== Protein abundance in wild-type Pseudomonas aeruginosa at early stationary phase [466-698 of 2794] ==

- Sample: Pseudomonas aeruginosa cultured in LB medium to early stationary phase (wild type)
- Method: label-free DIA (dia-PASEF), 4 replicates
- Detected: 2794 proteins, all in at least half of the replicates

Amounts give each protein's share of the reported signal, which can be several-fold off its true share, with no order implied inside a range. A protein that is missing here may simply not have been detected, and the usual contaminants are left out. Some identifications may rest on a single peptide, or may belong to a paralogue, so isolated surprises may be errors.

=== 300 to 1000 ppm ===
- accB, Biotin carboxyl carrier protein of acetyl-CoA carboxylase [P37799]
- adhC, S-(hydroxymethyl)glutathione dehydrogenase [Q9HY01]
- agmR, Glycerol metabolism activator [P29369]
- alaS, Alanine--tRNA ligase [Q9I553]
- algC, Phosphomannomutase/phosphoglucomutase [P26276]
- amiE, Aliphatic amidase [P11436]
- amn, AMP nucleosidase [Q9HX46]
- ampDh3, N-acetylmuramoyl-L-alanine amidase [Q9I5D1]
- aotJ, L-arginine-binding protein [G3XD47]
- apt, Adenine phosphoribosyltransferase [Q04633]
- argG, Argininosuccinate synthase [Q9HY84]
- aroB, 3-dehydroquinate synthase [P34002]
- aruG, Arginine N-succinyltransferase subunit beta [P80358]
- astA, Arginine N-succinyltransferase subunit alpha [P80357]
- atpG, ATP synthase gamma chain [Q9HT19]
- bioB, Biotin synthase [Q9I618]
- braC, Leucine-, isoleucine-, valine-, threonine-, and alanine-binding protein [P21175]
- ccoO1, Cytochrome c oxidase, cbb3-type, CcoO subunit [Q9I3G4]
- cheR1, Chemotaxis protein methyltransferase 1 [O87131]
- clpX, ATP-dependent Clp protease ATP-binding subunit ClpX [Q9I2U0]
- cobW, Zinc chaperone CobW [Q9HZQ2]
- crc, Catabolite repression control protein [G3XDB0]
- ctpM, Methyl-accepting chemotaxis protein CtpM [Q9I0I6]
- cysA, Sulfate/thiosulfate import ATP-binding protein CysA [Q9I6L0]
- cysI, Sulfite reductase [Q9I2Q7]
- cysK, Cysteine synthase [Q9I0D3]
- dadA1, D-amino acid dehydrogenase 1 [Q9HTQ0]
- dcd, dCTP deaminase [Q9HYC9]
- desT, DesT [Q9HUS3]
- dksA, RNA polymerase-binding transcription factor DksA [G3XD14]
- dnaJ, Chaperone protein DnaJ [Q9HV44]
- engB, Probable GTP-binding protein EngB [Q9HT81]
- era, GTPase Era [Q9XCX8]
- erdR, Response regulator ErdR [Q9HY22]
- estA, Esterase EstA [O33407]
- fabA, 3-hydroxydecanoyl-[acyl-carrier-protein] dehydratase [O33877]
- fabI, Enoyl-[acyl-carrier-protein] reductase [NADH] FabI [Q9ZFE4]
- fadA, 3-ketoacyl-CoA thiolase [Q9HZJ3]
- fadB, Fatty acid oxidation complex subunit alpha [Q9HZJ2]
- fleN, Antiactivator FleN [G3XD64]
- folE2, GTP cyclohydrolase 1 2 [Q9I351]
- ftsH, ATP-dependent zinc metalloprotease FtsH [Q9HV48]
- ftsZ, Cell division protein FtsZ [P47204]
- galU, UTP--glucose-1-phosphate uridylyltransferase [Q9I291]
- gatA, Glutamyl-tRNA(Gln) amidotransferase subunit A [Q9HVT8]
- ggt, Glutathione hydrolase proenzyme [Q9I406]
- glcD, Glycolate oxidase subunit GlcD [Q9HTK3]
- glgE, Alpha-1,4-glucan:maltose-1-phosphate maltosyltransferase [Q9I1W4]
- glpD, Glycerol-3-phosphate dehydrogenase [P52111]
- glyS, Glycine--tRNA ligase beta subunit [Q9I7B8]
- hcnA, Hydrogen cyanide synthase subunit HcnA [G3XD67]
- hcnB, Hydrogen cyanide synthase subunit HcnB [Q9I1S2]
- hcnC, Hydrogen cyanide synthase subunit HcnC [G3XD12]
- hldD, ADP-L-glycero-D-manno-heptose-6-epimerase [Q9HYQ8]
- hpd, 4-hydroxyphenylpyruvate dioxygenase [Q9I576]
- icmP, Insulin-cleaving metalloproteinase outer membrane protein [Q9HW32]
- idh, Isocitrate dehydrogenase [Q9I0L4]
- iscS, Cysteine desulfurase IscS [Q9HXI8]
- kdsB, 3-deoxy-manno-octulosonate cytidylyltransferase [Q9HZM5]
- lexA, LexA repressor [P37452]
- ligA, DNA ligase [Q9I3I4]
- lptH, Lipopolysaccharide export system protein LptH [Q9HVV7]
- lpxD, UDP-3-O-acylglucosamine N-acyltransferase [Q9HXY6]
- ltaE, Low specificity L-threonine aldolase [Q9HTF1]
- lysA, Diaminopimelate decarboxylase [P19572]
- map, Methionine aminopeptidase [Q9HXY1]
- mcpB, Methyl-accepting chemotaxis protein McpB [Q9I6V6]
- metG, Methionine--tRNA ligase [Q9HYC7]
- metH, Methionine synthase [Q9I2Q2]
- metN1, Methionine import ATP-binding protein MetN 1 [Q9I1C8]
- metN2, Methionine import ATP-binding protein MetN 2 [Q9HT70]
- metY, Homocysteine synthase [Q9HUE4]
- minD, Septum site-determining protein MinD [Q9HYZ6]
- mnmA, tRNA-specific 2-thiouridylase MnmA [Q9I0L2]
- moeA2, Molybdopterin molybdenumtransferase [Q9HZH8]
- mutY, Adenine DNA glycosylase [Q9HU37]
- nadE, NH(3)-dependent NAD(+) synthetase [Q9HUP3]
- nfxB, HTH-type transcriptional regulator NfxB [P32265]
- nirQ, Denitrification regulatory protein NirQ [Q51481]
- nosZ, Nitrous-oxide reductase [Q9HYL2]
- nrdJb, ribonucleoside-diphosphate reductase [Q9HT77]
- nudC, NAD-capped RNA hydrolase NudC [O86062]
- opr86, Outer membrane protein assembly factor BamA [Q9HXY4]
- oprE, Anaerobically-induced outer membrane porin OprE [G3XDA5]
- oprH, PhoP/Q and low Mg2+ inducible outer membrane protein H1 [G3XD11]
- PA0122, Hemolysin [Q9I710]
- PA0178, Chemotaxis protein CheA [Q9I6V4]
- PA0236, Probable transcriptional regulator [Q9I6Q2]
- PA0329, UPF0339 protein PA0329 [Q9I6G2]
- PA0354, Uncharacterized protein [Q9I6D9]
- PA0372, Probable zinc protease [Q9I6C2]
- PA0421, Tryptophan 2-monooxygenase [Q9I692]
- PA0537, LemA family protein [Q9I5Z9]
- PA0565, Carboxymuconolactone decarboxylase-like domain-containing protein [Q9I5X1]
- PA0578, GatB/YqeY domain-containing protein [Q9I5V9]
- PA0587, UPF0229 protein PA0587 [Q9I5V0]
- PA0656, Probable HIT family protein [Q9I5R5]
- PA0758, HDOD domain-containing protein [Q9I5H1]
- PA0946, DUF2066 domain-containing protein [Q9I512]
- PA0950, Arsenate reductase [Q9I508]
- PA1076, Acetyl-CoA carboxylase alpha subunit [Q9I4Q3]
- PA1112, Glucose/Sorbosone dehydrogenase domain-containing protein [Q9I4M3]
- PA1307, Glutamine amidotransferase type-2 domain-containing protein [Q9I437]
- PA1342, L-glutamate/L-aspartate-binding protein [Q9I402]
- PA1458, Chemotaxis protein CheA [G3XCT6]
- PA1526, Probable transcriptional regulator [Q9I3I7]
- PA1550, FixH family protein [Q9I3G7]
- PA1551, Probable ferredoxin [Q9I3G6]
- PA1662, Probable ClpA/B-type protease [Q9I363]
- PA1673, Bacteriohemerythrin [Q9I352]
- PA1789, UspA domain-containing protein [Q9I2V3]
- PA1807, Probable ATP-binding component of ABC transporter [Q9I2T7]
- PA1969, Peptidase inhibitor I78 family protein [Q9I2D5]
- PA2529, TldD/PmbA family protein [Q9I0V4]
- PA2553, Probable acyl-CoA thiolase [Q9I0T1]
- PA2582, ProQ/FinO domain-containing protein [Q9I0Q4]
- PA2607, Sulfurtransferase complex subunit TusB [Q9I0N1]
- PA2613, Replication-associated recombination protein A [Q9I0M5]
- PA2631, Probable acetyl transferase [Q9I0K7]
- PA2707, AAA+ ATPase domain-containing protein [Q9I0D5]
- PA2760, Probable outer membrane protein [Q9I083]
- PA2770, Uncharacterized isomerase PA2770 [Q9I073]
- PA2843, Phospho-2-dehydro-3-deoxyheptonate aldolase [Q9I000]
- PA2957, Probable transcriptional regulator [Q9HZP1]
- PA2959, Uncharacterized protein [Q9HZN9]
- PA3081, DUF1329 domain-containing protein [Q9HZC7]
- PA3123, RidA family protein [Q9HZA1]
- PA3199, YrdC-like domain-containing protein [Q9HZ41]
- PA3285, Probable sigma-70 factor, ECF subfamily [Q9HYV8]
- PA3313, Solute-binding protein family 3/N-terminal domain-containing protein [Q9HYT1]
- PA3331, Cytochrome P450 [Q9HYR4]
- PA3341, Probable transcriptional regulator [Q9HYQ4]
- PA3345, HPt domain-containing protein [Q9HYQ0]
- PA3349, Probable chemotaxis protein [Q9HYP7]
- PA3441, Probable molybdopterin-binding protein [Q9HYG5]
- PA3460, Probable acetyltransferase [Q9HYE6]
- PA3647, Skp-like protein [Q9HXY5]
- PA3688, Pilin assembly protein [Q9HXV2]
- PA3690, Probable metal-transporting P-type ATPase [Q9HXV0]
- PA3829, Xaa-Pro dipeptidyl-peptidase-like domain-containing protein [Q9HXH3]
- PA3849, Nucleoid-associated protein PA3849 [Q9HXF7]
- PA3852, GST N-terminal domain-containing protein [Q9HXF4]
- PA3919, PIN domain-containing protein [Q9HX94]
- PA3922, Uncharacterized protein PA3922 [Q9HX91]
- PA3924, Probable medium-chain acyl-CoA ligase [Q9HX89]
- PA3967, Globin family profile domain-containing protein [Q9HX49]
- PA4017, Oxidoreductase [Q9HX10]
- PA4078, Probable nonribosomal peptide synthetase [Q9HWV0]
- PA4079, Probable dehydrogenase [Q9HWU9]
- PA4115, AMP nucleosidase [Q9HWR5]
- PA4129, DUF934 domain-containing protein [Q9HWQ2]
- PA4200, Metallo-beta-lactamase domain-containing protein [Q9HWI1]
- PA4292, Phosphate transporter [Q9HWA8]
- PA4333, Fumarate hydratase class I [Q9HW68]
- PA4423, Penicillin-binding protein activator [Q9HVZ2]
- PA4429, Probable cytochrome c1 [Q9HVY6]
- PA4489, Alpha-2-macroglobulin homolog [Q9HVT2]
- PA4495, DUF541 domain-containing protein [Q9HVS6]
- PA4558, Peptidyl-prolyl cis-trans isomerase [Q9HVM6]
- PA4611, DUF465 domain-containing protein [Q9HVH9]
- PA4632, Peptidase M48 domain-containing protein [Q9HVF9]
- PA4679, Protein TonB [Q9HVB6]
- PA4701, Aminoglycoside phosphotransferase domain-containing protein [Q9HV96]
- PA4722, Aminotransferase [Q9HV76]
- PA4843, diguanylate cyclase [Q9HUW7]
- PA4916, Nudix hydrolase domain-containing protein [Q9HUP7]
- PA4974, Probable outer membrane protein [Q9HUJ1]
- PA4998, Toluene tolerance protein [Q9HUG7]
- PA5178, Peptidoglycan-binding protein LysM [Q9HU11]
- PA5187, Probable acyl-CoA dehydrogenase [Q9HU02]
- PA5209, CYTH domain-containing protein [Q9HTY1]
- PA5221, Probable FAD-dependent monooxygenase [Q9HTW9]
- PA5252, Probable ATP-binding component of ABC transporter [Q9HTU2]
- PA5396, Membrane dipeptidase [Q9HTG8]
- PA5435, Probable transcarboxylase subunit [Q9HTD1]
- PA5528, Tim44-like domain-containing protein [Q9HT45]
- pal, Peptidoglycan-associated lipoprotein [Q9I4Z4]
- pctB, Methyl-accepting chemotaxis protein PctB [Q9HW91]
- phzA2, Phenazine biosynthesis protein PhzA2 [Q9I2J9]
- phzE1, anthranilate synthase [Q7DC81]
- phzF1, Trans-2,3-dihydro-3-hydroxyanthranilate isomerase [O69754]
- pilF, Type IV pilus assembly protein PilF [Q9HXJ2]
- pilQ, Fimbrial assembly protein PilQ [P34750]
- pmrA, Response regulator protein PmrA [Q9HV32]
- pnp, Polyribonucleotide nucleotidyltransferase [Q9HV59]
- ppiB, Peptidyl-prolyl cis-trans isomerase [Q9I2U9]
- ppiC2, Peptidyl-prolyl cis-trans isomerase C [Q9HWK5]
- pqsH, 2-heptyl-3-hydroxy-4(1H)-quinolone synthase [Q9I0Q0]
- proA, Gamma-glutamyl phosphate reductase [Q9HX20]
- pta, Phosphate acetyltransferase [Q9I5A5]
- ptsP, phosphoenolpyruvate--protein phosphotransferase [G3XD36]
- purK, N5-carboxyaminoimidazole ribonucleotide synthase [P72158]
- pyrE, Orotate phosphoribosyltransferase [P50587]
- pyrG, CTP synthase [Q9HXZ4]
- pyrR, Bifunctional protein PyrR [Q9X6W6]
- rbsB, D-ribose/D-allose-binding protein [Q9I2F8]
- rhlB, ATP-dependent RNA helicase RhlB [Q9HXE5]
- rluD, Ribosomal large subunit pseudouridine synthase D [P33640]
- rmlA, Glucose-1-phosphate thymidylyltransferase [Q9HU22]
- rnc, Ribonuclease 3 [Q9XCX9]
- rpiA, Ribose-5-phosphate isomerase A [Q9I6G1]
- rplX, Large ribosomal subunit protein uL24 [Q9HWE6]
- rpoS, RNA polymerase sigma factor RpoS [P45684]
- rrmA, rRNA methyltransferase [Q9I4H6]
- rsfS, Ribosomal silencing factor RsfS [Q9HX22]
- sdhD, Succinate dehydrogenase hydrophobic membrane anchor subunit [Q9I3D6]
- secD, Protein translocase subunit SecD [Q9HXI1]
- speE1, Polyamine aminopropyltransferase 1 [Q9X6R0]
- spoOJ, Probable chromosome-partitioning protein ParB [Q9HT12]
- spuB, Probable glutamine synthetase [Q9I6J3]
- spuC, Putrescine--pyruvate aminotransferase [Q9I6J2]
- sseA, Probable 3-mercaptopyruvate sulfurtransferase [Q9I452]
- sucB, Dihydrolipoyllysine-residue succinyltransferase component of 2-oxoglutarate dehydrogenase complex [Q9I3D2]
- surE, 5'-nucleotidase SurE [Q9HY05]
- tal, Transaldolase [Q9I047]
- thiG, Thiazole synthase [Q9I6B4]
- thrC, Threonine synthase [P29363]
- trpA, Tryptophan synthase alpha chain [P07344]
- trpC, Indole-3-glycerol phosphate synthase [P20577]
- trpD, Anthranilate phosphoribosyltransferase [P20574]
- trpF, N-(5'-phosphoribosyl)anthranilate isomerase [Q59649]
- trpS, Tryptophan--tRNA ligase [Q9HVX6]
- tssB1, Type VI secretion system sheath protein TssB1 [Q9I749]
- typA, Large ribosomal subunit assembly factor BipA [Q9HU67]
- ubiD, 3-octaprenyl-4-hydroxybenzoate carboxy-lyase [Q9HTV3]
- vfr, cAMP-activated global transcriptional regulator Vfr [P55222]
- waaC, Lipopolysaccharide heptosyltransferase 1 [Q9HUF5]
- yidC, Membrane protein insertase YidC [Q9HT06]
- zapA, Cell division protein ZapA [Q9HTW3]
- zwf, Glucose-6-phosphate 1-dehydrogenase [O68282]

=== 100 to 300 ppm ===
- ccmE, Cytochrome c-type biogenesis protein CcmE [Q9I3N3]
- PA3054, Peptidase M14 carboxypeptidase A domain-containing protein [Q9HZF4]
- rph, Ribonuclease PH [P50597]